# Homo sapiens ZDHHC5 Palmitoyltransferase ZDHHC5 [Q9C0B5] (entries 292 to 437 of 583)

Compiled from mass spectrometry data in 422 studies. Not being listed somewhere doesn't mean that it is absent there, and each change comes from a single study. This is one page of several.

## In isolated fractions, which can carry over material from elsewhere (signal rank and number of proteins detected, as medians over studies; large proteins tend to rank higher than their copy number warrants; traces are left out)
* A549 cells, late endosomes (Homo sapiens with Influenza A virus)	#930 of 7200 (1 study)
* MDA-MB-231 cells, extracellular vesicles	#460 of 1800 (1 study)
* HEK293T cells, extracellular vesicles	#550 of 2300 (4 studies, 420 to 620)
* iPSC-derived astrocytes, extracellular vesicles	#700 of 3600 (1 study)
* RPMI 8226 cells, cell surface	#700 of 3400 (1 study)
* L363 cells, cell surface	#660 of 3000 (1 study)
* ARPE-19 cells, early endosomes	#620 of 2600 (1 study)
* iPSC-derived astrocytes, extracellular vesicles (Homo sapiens with JC polyomavirus)	#770 of 3600 (1 study)
* N/TERT keratinocytes, cell surface	#720 of 2800 (1 study)
* PANC-1 cells, extracellular vesicles	#680 of 2500 (1 study)
* TOM-1 cells, cell surface	#670 of 2300 (1 study)
* plasma cells, cell surface	#860 of 3500 (1 study)
* foreskin fibroblasts, nucleus	#980 of 4500 (1 study)
* AMO-1 cells, cell surface	#970 of 3300 (1 study)
* Jurkat cells, extracellular vesicles	#1200 of 4600 (1 study)
* IMR-5 cells, plasma membrane	#1300 of 4500 (1 study)

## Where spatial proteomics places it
* plasma membrane	U2OS cells, Flp-In 293 cells, HCC827 cells, NCI-H322 cells, U251 cells, liver, HEK293 cells, SGBS adipocytes, THP-1 cells, iNeurons, CFBE41o- cells, A549 cells
* cytoplasm (UniProt gives cell membrane and synapse)	MRC-5 cells, fibroblasts

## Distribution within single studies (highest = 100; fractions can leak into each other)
* HCC1937 cells 100, HCC1187 cells 99, HCC70 cells 81, BT-549 cells 80, down to MCF7 cells 39
* HT-29 cells 100, RKO cells 51, induced pluripotent stem cells 37
* TOM-1 cells cell surface 100, SEM cells cell surface 93, SUP-B15 cells cell surface 52, REH cells cell surface 45, down to BEL-1 cells cell surface 2
* SU.86.86 cells 100, KYSE-270 cells 76, COR-L24 cells 66, TT cells 46
* CAL-33 cells 100, SK-N-AS cells 21, HEK293T cells 20, Jurkat cells 17
* Huh7 cells 100, PH5CH hepatocytes 48, HuH-6 cells 39, SNU-182 cells 39, down to HLF cells 13
* HPAC cells 100, SW1990 cells 89, PANC-1 cells 66, Panc 10.05 cells 53, down to AsPC-1 cells 21
* Huh7 cells 100, PH5CH cells 47, Huh-6 cells 39, SNU-182 cells 39, down to HLF cells 13
* fractions of MDA-MB-231 cells: small extracellular vesicles 100, large extracellular vesicles 42, motile vesicles 32, blebbisomes 18

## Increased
* vemurafenib (24 h) vs untreated, in human A375 melanoma cells: 1.6× (n=3)
* BT-549 triple-negative breast cancer cells vs non-tumorigenic MCF-10A cells, in human BT-549 breast cancer cells vs human MCF-10A breast epithelial cells: 8.5× (n=9)
* STM METTL3 inhibitor vs DMSO, in cultured human cells: 1.4× (n=4)
* NDUFA8 knockout vs wild type, in human HEK293T cells: 1.7× (n=3)
* HCMV infection (48 h) vs mock, in wild-type cells, in human HFF-1 foreskin fibroblasts: 1.5× (n=4)
* PHD2 and GSTP1 double knockout vs control, in human HT29 colorectal cancer cells: 1.8× (n=3)
* 25 µM mitragynine (24 h) vs DMSO vehicle, in human HT-29 colorectal adenocarcinoma cells: 1.6× (n=5)
* 50 µM mitragynine (24 h) vs DMSO vehicle, in human HT-29 colorectal adenocarcinoma cells: 2.8× (n=5)
* induced hepatocytes vs iPSCs, both control, in induced hepatocytes differentiated from human iPSCs in culture vs human induced pluripotent stem cells: 1.8× (n=5)
* Ngn2-induced neurons (18 days) vs hiPSCs, in human hiPSC-derived Ngn2-induced neurons vs human hiPSCs: 4.7× (n=2)
* day 14 of neuronal induction vs undifferentiated iPSCs, in human iPSC-derived cells carrying doxycycline-inducible NGN2, cultured feeder-free: 1.5× (n=3)
* iPSC-derived endothelial cells (day 21) vs undifferentiated iPSCs, in human iPSC-derived endothelial cells vs human induced pluripotent stem cells: 3× (n=3)
* day 17 of differentiation vs day 0, in human induced pluripotent stem cells differentiated into keratinocytes in culture: 2.9× (n=5)
* day 10 of neuronal differentiation vs undifferentiated iPSCs, in human KOLF2.1J iPSCs differentiated into neurons in culture: 1.5× (n=5)
* day 14 of neuronal differentiation vs undifferentiated iPSCs, in human KOLF2.1J iPSCs differentiated into neurons in culture: 2× (n=5)
* day 21 of neuronal differentiation vs undifferentiated iPSCs, in human KOLF2.1J iPSCs differentiated into neurons in culture: 2.3× (n=5)
* day 28 of neuronal differentiation vs undifferentiated iPSCs, in human KOLF2.1J iPSCs differentiated into neurons in culture: 2.8× (n=5)
* day 7 of differentiation vs day 0 iPSCs, in human Ff-I01 iPSCs differentiated into hepatocyte-like cells in 2D culture: 1.7× (n=3)
* day 11 of differentiation vs day 0 iPSCs, in human Ff-I01 iPSCs differentiated into hepatocyte-like cells in 2D culture: 1.4× (n=3)
* day 13 of differentiation vs day 0 iPSCs, in human Ff-I01 iPSCs differentiated into hepatocyte-like cells in 2D culture: 1.9× (n=3)
* day 17 of differentiation vs day 0 iPSCs, in human Ff-I01 iPSCs differentiated into hepatocyte-like cells in 2D culture: 1.9× (n=2)
* day 21 of differentiation vs day 0 iPSCs, in human Ff-I01 iPSCs differentiated into hepatocyte-like cells in 2D culture: 1.5× (n=3)
* ATP6V1E1 knockdown vs non-targeting control, in lysosomes isolated by Lyso-IP from human K562 CRISPRi cells (total lysosomal extract): 2.1× (n=3)
* palbociclib (7 days) vs DMSO, in serum-containing medium, in human MDA-MB-231 breast cancer cells: 1.4× (n=2)
* palbociclib (7 days) vs DMSO, serum-free medium for the last 24 h, in human MDA-MB-231 breast cancer cells: 1.3× (n=3)
* MDA-MB-231 triple-negative breast cancer cells vs non-tumorigenic MCF-10A cells, in human MDA-MB-231 breast cancer cells vs human MCF-10A breast epithelial cells: 7.1× (n=9)
* E14 (1 µM, 18 h) vs DMSO, in human MM.1S multiple myeloma cells: 2× (n=4)
* 100 nM crenolanib vs DMSO control, in human MOLM-14 acute myeloid leukemia cells: 1.4× (n=3)
* M1 polarization (LPS + IFN-gamma) vs M2 polarization (IL-4 + IL-13), in in vitro polarized macrophages derived from blood monocytes of healthy donors: 2× (n=3)
* 500 nM brequinar (7 days) vs DMSO, in human PaTu-8902 pancreatic cancer cells: 1.3× (n=3)
* 5 uM brequinar (7 days) vs DMSO, in human PaTu-8902 pancreatic cancer cells: 1.4× (n=3)
* differentiated vs undifferentiated, wild type, in human SH-SY5Y neuroblastoma cells: 2.3× (n=3)
* retinoic acid in 10% FBS for 6 days vs undifferentiated, in human SH-SY5Y neuroblastoma cells: 1.6× (n=3)
* differentiation for 10 days vs undifferentiated, wild type, in human SH-SY5Y neuroblastoma cells: 2.3× (n=3)
* U266 EVs vs MM.1s EVs, in extracellular vesicles from human U266 multiple myeloma cells vs extracellular vesicles from human MM.1s multiple myeloma cells: 8.1× (n=3)
* aging vs control, in human WI-38 fibroblast cells: 1.6×

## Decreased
* PeS-9 (4 µM, 48 h) vs DMSO vehicle, in human 22Rv1 prostate cancer cells: 1.7× (n=3)
* 22Rv1 prostate cancer cells vs benign RWPE-1 cells, both in MEM, in human 22Rv1 prostate cancer cells vs human RWPE-1 benign prostate epithelial cells: 2.2× (n=3)
* CR-1-31-B (10 nM, 36 h) vs DMSO, in human A375 melanoma cells: 1.9× (n=4)
* 5 µM FRB44 vs untreated, in patient-derived GNS166 glioma stem cells cultured as adherent neural stem cell cultures: 1.5× (n=4)
* 5 µM FRB56 vs untreated, in patient-derived GNS166 glioma stem cells cultured as adherent neural stem cell cultures: 1.5× (n=4)
* indisulam (24 h) vs DMSO, in human HCT116 cells: 1.7× (n=6)
* iPSC 201B7 vs parental dermal fibroblasts, in human induced pluripotent stem cells 201B7 vs human dermal fibroblasts HDF1388 in culture: 2.3× (n=3)
* JC polyomavirus infection (day 28) vs mock infection, in small extracellular vesicles from the supernatant of human iPSC-derived astrocytes: 2× (n=4)
* HSV-1 (MOI 0.1, 5 days) vs mock infection, in human iPSC-derived (KOLF2.1J) neurons differentiated for 21 days: 3.6× (n=3)
* HSV-1 (MOI 1, 5 days) vs mock infection, in human iPSC-derived (KOLF2.1J) neurons differentiated for 21 days: 4.3× (n=3)
* LNCaP prostate cancer cells vs benign RWPE-1 cells, both in MEM, in human LNCaP prostate cancer cells vs human RWPE-1 benign prostate epithelial cells: 1.6× (n=3)
* 100 nM crenolanib vs DMSO control, in extracellular vesicles secreted by human MOLM-14 acute myeloid leukemia cells: 1.5× (n=3)
* 10 nM crenolanib plus 50 nM HPI-1 vs DMSO control, in extracellular vesicles secreted by human MOLM-14 acute myeloid leukemia cells: 1.4× (n=3)
* wheldone (1 µM, 24 h) vs DMSO, in human OV81.2 ovarian cancer cells: 2.1× (n=3)
* day 8 vs day 0 of neuronal induction, 3D culture, in human ReNcell neural stem cells differentiated into neurons: 1.5× (n=2)
* day 18 vs day 0 of neuronal induction, 3D culture, in human ReNcell neural stem cells differentiated into neurons: 1.4× (n=2)
* rosiglitazone vs DMSO (8 days), in in vitro differentiated human SGBS adipocytes: 1.7× (n=3)
* 10 µM TBBPS vs DMSO (8 days), in in vitro differentiated human SGBS adipocytes: 1.6× (n=4)
* 10 µM TCBPS vs DMSO (8 days), in in vitro differentiated human SGBS adipocytes: 1.6× (n=4)
* CDS2 knockout vs control sgRNA, in human SK-MEL-2 melanoma cells: 1.5× (n=4)
* semantic dementia vs non-demented controls, in laser-microdissected grey matter of temporal cortex from human post-mortem brain: 1.6× (n=22)

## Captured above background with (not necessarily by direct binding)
* CAR-BirA BioID vs control construct, in streptavidin pull-downs from human 16HBE bronchial epithelial cells: 15× (n=4)
* HA-SARS-CoV-2 spike pull-down vs control pull-down, in anti-HA pull-downs from human A549 cells expressing HA-tagged viral proteins: quantified only in SARS2 S (n=4)
* wild-type KRAS PhastID pull-down vs no-bait control, in PhastID proximity-labeling streptavidin pull-downs from human A549 cells: 17× (n=3)
* KRAS G12D PhastID pull-down vs no-bait control, in PhastID proximity-labeling streptavidin pull-downs from human A549 cells: 10× (n=3)
* KRAS G12V PhastID pull-down vs no-bait control, in PhastID proximity-labeling streptavidin pull-downs from human A549 cells: 2.8× (n=3)
* CD9-TurboID vs cytosolic TurboID, 30 min biotin, in streptavidin pull-downs of biotinylated proteins from CD9-knockout human A549 lung epithelial cells: 15× (n=3)
* CD9-TurboID vs cytosolic TurboID, 60 min biotin, in streptavidin pull-downs of biotinylated proteins from CD9-knockout human A549 lung epithelial cells: 17× (n=3)
* CD9-TurboID vs cytosolic TurboID, 240 min biotin, in streptavidin pull-downs of biotinylated proteins from CD9-knockout human A549 lung epithelial cells: 30× (n=3)
* TMEM98-BirA* pull-down vs BirA* alone, in streptavidin pull-downs of biotinylated proteins from human ARPE-19 cells stably expressing BirA* fusions: 2.4× (n=3)
* anti-PD-L1 proximity biotinylation pull-down vs IgG1 isotype control, in streptavidin pull-downs of surface proximity-biotinylated proteins from human BLM melanoma cells: 3.6× (n=3)
* biotin vs no biotin in MyrPalm-BirA* cells, in streptavidin pull-downs from human cells expressing MyrPalm-BirA*: quantified only in MyrPalm plus biotin (n=4)
* MyrPalm-BirA* with biotin vs non-targeted BirA*, in streptavidin pull-downs from human cells expressing MyrPalm-BirA* vs streptavidin pull-downs from human cells expressing BirA*: quantified only in MyrPalm plus biotin (n=3)
* biotin vs no biotin in MyrPalm-BirA* cells, in streptavidin pull-downs from sucrose-gradient fractions of human cells expressing MyrPalm-BirA*: quantified only in MyrPalm plus biotin (n=3)
* MyrPalm-BirA* with biotin vs non-targeted BirA*, in streptavidin pull-downs from sucrose-gradient fractions of human cells expressing MyrPalm-BirA* vs streptavidin pull-downs from sucrose-gradient fractions of human cells expressing BirA*: quantified only in MyrPalm plus biotin (n=2)
* CD47 pull-down vs control vector, in anti-HA pull-downs from human glioblastoma cells: quantified only in CD47 full length (n=3)
* EPHB6-BirA*-FLAG pull-down vs YFP-BirA*-FLAG control, in streptavidin pull-downs from human Flp-In T-REx HEK293 cells expressing BirA* fusion proteins, treated with tetracycline and biotin: 19× (n=3)
* TurboID-CFTR WT pull-down vs non-transfected cells, in streptavidin pull-downs of biotinylated proteins from human HEK293 cells: quantified only in TurboID-CFTR WT (n=4)
* LYN-miniTurbo pull-down vs GFP-miniTurbo, both DMSO, in streptavidin pull-downs of miniTurbo proximity labelling in human Flp-In T-REx 293 cells: 10× (n=3)
* TurboID-TMEM192 vs cytosolic TurboID-NES, both after starvation and replenishment, in streptavidin pull-downs of biotinylated proteins from human Flp-In T-REx 293 cells expressing TurboID fusions: quantified only in TMEM192 replenished (n=3)
* biotinylated glycoproteins vs non-biotinylated background, TECPR2 mutant cells, in cell surface of human 293T cells: 88× (n=4)
* miniTurbo-CSNK1G1 (30 min biotin) vs miniTurbo-V5 alone (60 min biotin), in streptavidin pull-downs from human HEK293T cells: quantified only in CK1γ1 bait (n=3)
* miniTurbo-CSNK1G2 (30 min biotin) vs miniTurbo-V5 alone (60 min biotin), in streptavidin pull-downs from human HEK293T cells: quantified only in CK1γ2 bait (n=3)
* miniTurbo-CSNK1G3 (30 min biotin) vs miniTurbo-V5 alone (60 min biotin), in streptavidin pull-downs from human HEK293T cells: quantified only in CK1γ3 bait (n=3)
* with hydroxylamine vs without hydroxylamine, in acyl-biotin exchange pull-downs from human HEK293T cells: quantified only in with hydroxylamine (n=2)
* EPHA2-BirA*-FLAG BioID vs YFP-BirA*-FLAG control, in streptavidin pull-downs from human HEK293 T-REx cells expressing BirA*-FLAG fusions, induced with tetracycline and treated with biotin: 15× (n=3)
* BirA-alpha-catenin pull-down vs BirA empty vector, in streptavidin pull-downs from human HLF hepatocellular carcinoma cells expressing doxycycline-induced BirA-tagged proteins: quantified only in BirA-CTNNA1 (n=3)
* GFP-TSPN6 pull-down vs GFP alone, in anti-GFP pull-downs from human MCF-7 cells overexpressing GFP-tagged proteins vs anti-GFP pull-downs from human MCF-7 cells overexpressing GFP: quantified only in GFP-TSPN6 (n=4)
* galectin-9 IP vs isotype IgG IP, in anti-galectin-9 immunoprecipitates from human monocyte-derived dendritic cells vs anti-IgG isotype control immunoprecipitates from human monocyte-derived dendritic cells: quantified only in Gal9 IP (n=3)
* TYK2-TurboID vs TurboID-GFP-NES, no IFN-α2, in streptavidin pull-downs of biotinylated proteins from human MRC-5/hTERT lung fibroblasts expressing TurboID fusions: 8.1× (n=3)
* TYK2-TurboID vs TurboID-GFP-NES, both with IFN-α2 for 20 min, in streptavidin pull-downs of biotinylated proteins from human MRC-5/hTERT lung fibroblasts expressing TurboID fusions: 9.3× (n=3)
* TYK2-TurboID vs TurboID-GFP-NES, both with IFN-α2 for 120 min, in streptavidin pull-downs of biotinylated proteins from human MRC-5/hTERT lung fibroblasts expressing TurboID fusions: 6.5× (n=3)
* BirA*-KRasG12V pull-down vs BirA* alone, cells on plastic dishes, in streptavidin pull-downs from a human pancreatic cell line (KP4, Suit-2 or h6c7) expressing BirA* constructs: quantified only in KRas plastic (n=3)

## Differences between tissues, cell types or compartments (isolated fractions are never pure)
* P1 subpopulation vs unfractionated bulk sEVs, in Homo sapiens cardiac progenitor cells extracellular vesicles: 2.9× higher (n=4)
* P3 subpopulation vs unfractionated bulk sEVs, in Homo sapiens cardiac progenitor cells extracellular vesicles: 2.5× lower (n=4)
* P1 vs P2 subpopulation, in small extracellular vesicles from human cardiac progenitor cell cultures, SEC-separated: 3.6× higher (n=4)
* P3 vs P2 subpopulation, in small extracellular vesicles from human cardiac progenitor cell cultures, SEC-separated: 2.1× lower (n=4)
* membrane/organelle fraction vs cytosol, resting cells, in Homo sapiens CD4+ T cells: 2.1× higher (n=3)
* cultured fibroblasts vs cultured keratinocytes, in Homo sapiens: 2.5× lower (n=5)
* foreskin fibroblasts vs HS980 embryonic stem cells, in Homo sapiens: 1.6× higher (n=3)
* nuclear vs cytoplasmic fraction, mock-infected, in Homo sapiens foreskin fibroblasts: 25× higher (n=3)
* nuclear fraction vs cytoplasmic fraction, in Homo sapiens HEK293F cells: quantified only in nucleus input (n=4)
* HepG2 cells vs PH5CH hepatocytes, in Homo sapiens: 1.8× lower (n=3)
* HLE cells vs PH5CH hepatocytes, in Homo sapiens: 2.7× lower (n=3)
* HT-29 cells vs iPSCs, in Homo sapiens: 2.7× higher (n=3)
* 30,000 g pellet vs 10,000 g pellet, in extracellular vesicles from conditioned medium of human Jurkat cells: 3× higher (n=3)
* 100,000 g pellet vs 10,000 g pellet, in extracellular vesicles from conditioned medium of human Jurkat cells: 5.3× higher (n=3)
* MoVes vs small EVs, in extracellular vesicles from human MDA-MB-231 breast cancer cells: 3× lower (n=3)
* extracellular vesicle fraction vs soluble factor fraction, in serum-free conditioned medium of human MRC5 lung fibroblasts: quantified only in EV fraction (n=5)
* small extracellular vesicles vs cell lysate, in human SW480 colorectal cancer cells: quantified only in SW480 sEV (n=3)
* large extracellular vesicles vs cell lysate, in human SW480 colorectal cancer cells: quantified only in SW480 lEV (n=3)
* small extracellular vesicles vs cell lysate, in human SW620 colorectal cancer cells: quantified only in SW620 sEV (n=3)
* large extracellular vesicles vs cell lysate, in human SW620 colorectal cancer cells: quantified only in SW620 lEV (n=3)
* extracellular vesicles vs whole cell lysate, in Homo sapiens trophectoderm stem cells: 67× higher (n=6)

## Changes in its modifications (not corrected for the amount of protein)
* S296 phosphorylation (Q9C0B5): hypoxia and glucose deprivation vs normoxia and glucose-replete, in human 5637 bladder cancer cells: 3.4× higher (n=3)
* S296 phosphorylation (Q9C0B5): CRP-XL (10 µg/ml, 5 min) vs resting, in washed blood platelets from healthy adult volunteers: 1.4× lower (n=5)
* S296 phosphorylation (Q9C0B5): 10% serum (10 min) vs untreated, in human cardiac myocytes (HCM) in culture: 2.5× lower (n=4)
* S296 phosphorylation (Q9C0B5): 10% serum (10 min) vs untreated, in human DLD-1 cells: 4.1× lower (n=4)
* S296 phosphorylation (Q9C0B5): 10% serum (10 min) vs untreated, in human HaCaT cells: 3.2× lower (n=4)
* S296 phosphorylation (Q9C0B5): 10% serum (10 min) vs untreated, in human HepG2 cells: 3.5× lower (n=4)
* S296 phosphorylation (Q9C0B5): FGF4 (1 h) vs untreated, in human MCF-7 breast cancer cells: 2.1× lower (n=3)
* S296 phosphorylation (Q9C0B5): 10% serum (10 min) vs untreated, in human MIA PaCa-2 cells: 4.9× lower (n=4)
* S296 phosphorylation (Q9C0B5): 10% serum (10 min) vs untreated, in human ML-1 cells: 5.2× lower (n=4)